Title: C46A5.6 (Uncharacterized protein) in Caenorhabditis elegans

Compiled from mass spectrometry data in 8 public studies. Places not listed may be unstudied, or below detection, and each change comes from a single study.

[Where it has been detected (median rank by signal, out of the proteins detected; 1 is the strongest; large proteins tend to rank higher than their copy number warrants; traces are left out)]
gonad — rank 1400 of 2500 (1 study)
whole organism — rank 2700 of 5100 (3 studies, 2400 to 3500)
young adult — rank 2900 of 5400 (1 study)
whole animal — rank 3900 of 6000 (1 study)

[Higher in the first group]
ncl-1 RNAi vs control RNAi at adult day 6 [whole adult Caenorhabditis elegans worms fed E. coli HT115]: 1.7-fold (n=5)

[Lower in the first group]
ufd-3 mutant vs wild type [whole Caenorhabditis elegans worms]: 1.7-fold (n=3)
day 15 vs day 1 of adulthood, wild type [whole adult C. elegans worms]: 2.2-fold (n=4)
adult day 12 vs adult day 2, both control RNAi [whole adult Caenorhabditis elegans worms fed E. coli HT115]: 2.4-fold (n=5)

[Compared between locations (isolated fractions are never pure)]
gonad vs intestine, tissue pooled from five worms [Caenorhabditis elegans]: quantified only in gonad, 5 worms (n=4)